Danio rerio aep1 – Aerolysin-like protein

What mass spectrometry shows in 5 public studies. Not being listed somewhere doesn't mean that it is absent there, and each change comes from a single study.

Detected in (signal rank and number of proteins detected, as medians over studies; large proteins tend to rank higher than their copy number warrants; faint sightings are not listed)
embryo [#270 of 7700 (1 study)]
larval trunk [#300 of 5700 (1 study)]
larva [#510 of 1300 (3 studies, 71 to 810)]